## Phosphorylation sites in rat cardiac cells in an in vitro model of myocardial hypertrophy and fibrosis versus untreated cells [1-132 of 265]

Rat heart-derived cells were grown in culture and driven toward a state resembling myocardial hypertrophy and fibrosis, the enlargement of heart muscle cells and build-up of scar-forming matrix seen in adverse cardiac remodeling. Untreated cells served as controls. Phosphopeptides were measured by label-free mass spectrometry to see which phosphorylation sites shift with the disease-like state. The stimulus used to induce the model is not specified here.

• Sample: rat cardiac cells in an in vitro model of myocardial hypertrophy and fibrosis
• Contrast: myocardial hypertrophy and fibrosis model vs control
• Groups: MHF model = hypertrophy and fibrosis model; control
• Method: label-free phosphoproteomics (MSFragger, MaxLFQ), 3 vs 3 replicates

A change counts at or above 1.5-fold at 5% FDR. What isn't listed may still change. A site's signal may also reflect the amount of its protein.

Of 13835 phosphorylation sites compared, 98 were higher and 167 lower in “MHF model” than in “control”.

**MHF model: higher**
Armadillo repeat-containing protein 10 (Armc10 T48) [B1WBW4]: 21-fold, q=0.04; Phosphatidylethanolamine-binding protein 1 (Pebp1 S51) [P31044]: 12-fold, q=0.03; DNA replication licensing factor MCM2 (Mcm2 S41) [D3ZP96]: 8-fold, q=0.01; Tight junction protein 2 (Tjp2 S147) [Q3ZB99]: 6.1-fold, q=0.03; Pecanex-like protein (Pcnx3 S171) [D3ZSQ1]: 5-fold, q=0.01; RALY heterogeneous nuclear ribonucleoprotein (Raly S293) [E9PTI6]: 3.6-fold, q=0.03; Formin-binding protein 1-like (Fnbp1l S488) [Q2HWF0]: 3.4-fold, q=0.03; LOC100912042 S98 [G3V6N4]: 3.4-fold, q=0.02; Microtubule-associated protein 1A (Map1a S526) [P34926]: 3.3-fold, q=0.04; BAF chromatin remodeling complex subunit BCL7B (Bcl7b S118) [B1H245]: 2.9-fold, q=0.03; Prostaglandin E synthase 3 (Ptges3 S151) [P83868]: 2.9-fold, q=0.04; Eukaryotic translation initiation factor 4B (Eif4b S406) [Q5RKG9]: 2.8-fold, q=0.02; CCM2 scaffold protein (Ccm2 S242) [A0A0G2JZF5]: 2.7-fold, q=0.03; Tensin 1 (Tns1 S748) [F1LN42]: 2.5-fold, q=0.03; Rho GTPase-activating protein 5 (Arhgap5 S1196) [A0A0G2K7N9]: 2.5-fold, q=0.02; Thyroid hormone receptor-associated protein 3 (Thrap3 S695) [Q5M7V8]: 2.5-fold, q=0.01; Pericentriolar material 1 (Pcm1 S1059) [A0A0G2K0X1]: 2.4-fold, q=0.02; Biorientation of chromosomes in cell division 1-like 1 (Bod1l1 S3018) [M0RC54]: 2.3-fold, q=0.04; NSFL1 cofactor p47 (Nsfl1c S176) [O35987]: 2.3-fold, q=0.03; Zinc finger CCCH type containing 13 (Zc3h13 S1142) [E9PSN4]: 2.3-fold, q=0.03.
TBC1 domain family member 9 (Tbc1d9 S469) [A0A0G2K9K0]: 2.2-fold, q=0.02; YTH domain-containing protein 1 (Ythdc1 S427) [Q9QY02]: 2.2-fold, q=0.03; Mediator of DNA damage checkpoint protein 1 (Mdc1 S350 and/or S354) [Q5U2M8]: 2.2-fold, q=0.04; Zinc finger protein 691 (Zfp691 S8) [B2GV80]: 2.2-fold, q=0.03; Paternally-expressed gene 3 protein (Peg3 T25) [D4AB33]: 2.2-fold, q=0.04; RNA-binding protein 15 (Rbm15 S655) [M0R3Z8]: 2.2-fold, q=0.01; BUD13 homolog (Bud13 S122) [Q4QQU1]: 2.1-fold, q=0.04; Histone-lysine N-methyltransferase SETD2 (Setd2 S1060) [A0A0G2KB10]: 2.1-fold, q=0.04; UV radiation resistance associated (Uvrag T517) [D3ZKE1]: 2.1-fold, q=0.05; Family with sequence similarity 120 member A (Fam120a T426) [D4AB03]: 2.1-fold, q=0.02; Large ribosomal subunit protein uL3 (Rpl3 S13) [P21531]: 2.1-fold, q=0.03; GRB10 interacting GYF protein 2 (Gigyf2 S237) [A0A096MKC0]: 2.1-fold, q=0.02; Serine/arginine repetitive matrix 2 (Srrm2 S1986) [A0A0G2K2M9]: 2-fold, q=0.04; Serine/threonine-protein kinase PRP4 homolog (Prp4k S569) [Q5RKH1]: 2-fold, q=0.04; Small ribosomal subunit protein uS14 (Rps29 S9) [P62275]: 2-fold, q=0.04; Pre-mRNA-processing factor 40 homolog A (Prpf40a S934) [D3ZJ92]: 2-fold, q=0.05; Serine/arginine repetitive matrix 2 (Srrm2 S530) [A0A0G2K2M9]: 2-fold, q=0.04; Serine/arginine repetitive matrix protein 1 (Srrm1 S209) [B2RYB3]: 2-fold, q=0.04; Serine/arginine repetitive matrix 2 (Srrm2 S532) [A0A0G2K2M9]: 2-fold, q=0.03; Assembly factor for spindle microtubules (Aspm S1084) [D3ZZQ1]: 2-fold, q=0.05.
PHD and RING finger domain-containing protein 1 (Phrf1 S1205) [Q63625]: 2-fold, q=0.02; 5'-AMP-activated protein kinase subunit beta-1 (Prkab1 S108) [P80386]: 2-fold, q=0.04; Bag4 S180 [F1M3K6]: 2-fold, q=0.03; Microfibrillar-associated protein 1A (Mfap1a S53) [D4ACM9]: 2-fold, q=0.03; non-specific serine/threonine protein kinase (Sik2 S358) [E9PSK5]: 1.9-fold, q=0.04; Serine/arginine-rich splicing factor 10 (Srsf10 S131) [Q4KM38]: 1.9-fold, q=0.02; Polyhomeotic homolog 1 (Phc1 S933) [D3ZVD1]: 1.9-fold, q=0.05; Nesprin-2 (Syne2 S6458) [A0A5P8DHK3]: 1.9-fold, q=0.03; LOC679087 S557 [A0A0G2JYP3]: 1.9-fold, q=0.04; Heterogeneous nuclear ribonucleoprotein U-like 2 (Hnrnpul2 S226) [D4ABT8]: 1.9-fold, q=0.02; Dual specificity mitogen-activated protein kinase kinase 2 (Map2k2 S306) [P36506]: 1.9-fold, q=0.03; Splicing factor, suppressor of white-apricot homolog (Sfswap S887) [D3ZTQ1]: 1.9-fold, q=0.03; Zinc finger protein 592 (Zfp592 S1087) [D3ZJG8]: 1.9-fold, q=0.03; Thyroid hormone receptor-associated protein 3 (Thrap3 S924) [Q5M7V8]: 1.9-fold, q=0.03; Zfr2 S291 [D4A148]: 1.8-fold, q=0.03; CCM2 scaffold protein (Ccm2 T233) [A0A0G2JZF5]: 1.8-fold, q=0.03; Phosphatase and actin regulator 4 (Phactr4 S602) [M0R7T1]: 1.8-fold, q=0.03; Rho guanine nucleotide exchange factor 17 (Arhgef17 S2004) [A0A0G2JXT9]: 1.8-fold, q=0.03; Cyclin-dependent kinase 13 (Cdk13 S318) [F1M1X9]: 1.8-fold, q=0.02; RNA-binding protein with serine-rich domain 1 (Rnps1 S251) [Q6AYK1]: 1.8-fold, q=0.02.
Nonsense-mediated mRNA decay factor (Smg7 S780) [A0A0U1RRS5]: 1.8-fold, q=0.04; Nucleolar protein 1 (Nop2 S742) [D4ACW1]: 1.8-fold, q=0.04; Rho guanine nucleotide exchange factor 5 (Arhgef5 S705) [E9PT59]: 1.8-fold, q=0.03; Coiled-coil domain containing 9 (Ccdc9 S135) [M0RA86]: 1.8-fold, q=0.04; Stathmin (Stmn1 S63) [P13668]: 1.8-fold, q=0.04; Signal-induced proliferation-associated protein 1 (Sipa1 S837) [E9PSX8]: 1.8-fold, q=0.03.

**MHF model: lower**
Dedicator of cytokinesis 5 (Dock5 S1813) [F1LVA9]: 12-fold, q=0.03; Serine/arginine repetitive matrix 2 (Srrm2 T2313) [A0A0G2K2M9]: 5.1-fold, q=0.01; PML nuclear body scaffold (Pml S605) [F1M589]: 4.3-fold, q=0.02; Neurotrophin receptor-interacting factor 1 (Nrif1 S329) [Q4V8E9]: 3.7-fold, q=0.04; BET1 homolog (Bet1 S50) [Q62896]: 3.6-fold, q=0.03; Heterogeneous nuclear ribonucleoprotein F (Hnrnpf S63) [Q794E4]: 3.3-fold, q=0.04; Family with sequence similarity 171, member A2 (Fam171a2 S785) [D3ZT47]: 3.1-fold, q=0.02; Importin subunit alpha (Kpna3 S60) [Q56R18]: 3.1-fold, q=0.03; Caspase-9 (Casp9 S348) [Q9JHK1]: 3-fold, q=0.03; Cyclin-dependent kinase 13 (Cdk13 T1245) [F1M1X9]: 2.9-fold, q=0.05; CD2 antigen cytoplasmic tail-binding protein 2 (Cd2bp2 S49) [B4F786]: 2.9-fold, q=0.01; Disco-interacting protein 2 homolog C (Dip2c S119) [D3ZZB0]: 2.8-fold, q=0.03; Non-muscle caldesmon (Cald1 S135) [Q62736]: 2.7-fold, q=0.04; Rho-associated protein kinase 2 (Rock2 S1374) [Q62868]: 2.6-fold, q=0.01; Serine/threonine/tyrosine interacting like 2 (Styxl2 S552) [D3ZRM0]: 2.6-fold, q=0.02; Fos-related antigen 2 (Fosl2 S320) [P51145]: 2.6-fold, q=0.03; Nuclear ubiquitous casein and cyclin-dependent kinase substrate 1 (Nucks1 S19) [Q9EPJ0]: 2.6-fold, q=0.04; Eukaryotic translation initiation factor 3 subunit J (Eif3j S12) [A0JPM9]: 2.6-fold, q=0.02.
Alpha-actinin-4 (Actn4 T249) [Q9QXQ0]: 2.5-fold, q=0.04; ITPR interacting domain containing 2 (Itprid2 S90) [D3ZLC3]: 2.5-fold, q=0.02; Signal-induced proliferation-associated 1 like 3 (Sipa1l3 S1129) [F1LYG2]: 2.5-fold, q=0.04; Microtubule-associated protein 1A (Map1a T468) [P34926]: 2.5-fold, q=0.04; E3 SUMO-protein ligase RanBP2 (Ranbp2 T2380) [M0R3M4]: 2.5-fold, q=0.03; Bromodomain adjacent to zinc finger domain protein 1A (Baz1a T697) [F1M4U9]: 2.4-fold, q=0.01; 17S U2 SnRNP complex component HTATSF1 (Htatsf1 S546) [D4A997]: 2.4-fold, q=0.02; Mediator of DNA damage checkpoint protein 1 (Mdc1 S168) [Q5U2M8]: 2.4-fold, q=0.01; LIM domain and actin-binding protein 1 (Lima1 S653) [F1LR10]: 2.4-fold, q=0.03; Solute carrier family 4 member 1 adaptor protein (Slc4a1ap S258) [D3ZTF1]: 2.4-fold, q=0.02; AHNAK nucleoprotein (Ahnak T4136) [A0A0G2JUA5]: 2.3-fold, q=0.03; Spire-type actin nucleation factor 1 (Spire1 S671) [D3ZEX7]: 2.3-fold, q=0.05; Small ribosomal subunit protein uS7 (Rps5 T8) [P24050]: 2.3-fold, q=0.03; Cytoskeleton associated protein 2 (Ckap2 S192) [D3ZPD0]: 2.2-fold, q=0.04; Zyxin (Zyx S170) [D4A7U1]: 2.2-fold, q=0.01; Histone lysine demethylase PHF8 (Phf8 S820) [D4AD31]: 2.2-fold, q=0.02; Partitioning defective 3 homolog (Pard3 T579) [Q9Z340]: 2.2-fold, q=0.04; cAMP-regulated phosphoprotein 19 (Arpp19 S62) [Q712U5]: 2.2-fold, q=0.05.
Eif2s2 S105 [Q6P685]: 2.2-fold, q=0.01; Rho GTPase-activating protein 5 (Arhgap5 S968) [A0A0G2K7N9]: 2.2-fold, q=0.03; Transmembrane protein 108 (Tmem108 S523) [F1M8M1]: 2.2-fold, q=0.03; Serpinh1 S140 [Q5RJR9]: 2.2-fold, q=0.04; ITPR interacting domain containing 2 (Itprid2 S668) [D3ZLC3]: 2.1-fold, q=0.02; Probable ATP-dependent RNA helicase DDX47 (Ddx47 S9) [G3V727]: 2.1-fold, q=0.03; Ankyrin repeat domain-containing protein 34A (Ankrd34a S391) [Q5BJT1]: 2.1-fold, q=0.04; Zinc finger protein 280B (Zfp280b S120) [D3ZNU4]: 2.1-fold, q=0.04; Atxn2 protein (Atxn2 S169 and/or S173) [B5DFB6]: 2.1-fold, q=0.04; Serine/threonine-protein kinase PAK 3 (Pak3 S2) [Q62829]: 2.1-fold, q=0.04; Phosphatase and actin regulator 4 (Phactr4 T160) [M0R7T1]: 2.1-fold, q=0.03; SWI/SNF related, matrix associated, actin dependent regulator of chromatin, subfamily c, member 1 (Smarcc1 S821) [A0A0G2K9D6]: 2.1-fold, q=0.04; Nesprin-1 (Syne1 S8220) [A0A5P8DHN0]: 2.1-fold, q=0.02; Heat shock protein HSP 90-alpha (Hsp90aa1 S231) [P82995]: 2.1-fold, q=0.03; Proline rich 11 (Prr11 S315) [D4ADC1]: 2-fold, q=0.03; Nesprin-1 (Syne1 S8301) [A0A5P8DHN0]: 2-fold, q=0.03; RNA helicase (Dhx38 T117) [D4A321]: 2-fold, q=0.03; UTP14A small subunit processome component (Utp14a T242) [D3ZZY2]: 2-fold, q=0.04.
AHNAK nucleoprotein (Ahnak S4094) [A0A0G2JUA5]: 2-fold, q=0.04; Similar to human chromosome 1 open reading frame 198 (C19h1orf198 T211) [D3ZY47]: 2-fold, q=0.03; Protein phosphatase Slingshot homolog 3 (Ssh3 S37) [Q5XIS1]: 2-fold, q=0.02; General transcription factor IIIC subunit 4 (Gtf3c4 S607) [D3ZD80]: 2-fold, q=0.02; Serine/threonine-protein kinase WNK1 (Wnk1 S1723) [Q9JIH7]: 2-fold, q=0.04; Smoothelin (Smtn S304) [D4ABA5]: 2-fold, q=0.03; histone deacetylase (Hdac2 S452) [B1WBY8]: 2-fold, q=0.05; BMS1 ribosome biogenesis factor (Bms1 S639) [A0A096MJ94]: 1.9-fold, q=0.04; SNARE-associated protein Snapin (Snapin T14) [P60192]: 1.9-fold, q=0.03; Thyroid hormone receptor-associated protein 3 (Thrap3 S572) [Q5M7V8]: 1.9-fold, q=0.03; PNN interacting serine and arginine rich protein (Pnisr S290) [F1MAQ8]: 1.9-fold, q=0.04; HAUS augmin like complex subunit 6 (Haus6 S505) [A0A0G2K4Y6]: 1.9-fold, q=0.03.

Several proteins carry sites that move in opposite directions: microtubule-associated protein 1A (S526 up, T468 down), MDC1 (S350/S354 up, S168 down) and PCM1 (S1059 up, S1831 down). Many of the changed sites sit on RNA-processing and splicing factors (Srrm2, Thrap3, Pnisr, Srsf11, Htatsf1) and on actin and cytoskeletal regulators (caldesmon, alpha-actinin-4, Lima1, Rock2). Site levels were not corrected for the amount of each protein, so some shifts may reflect changes in protein abundance rather than phosphorylation.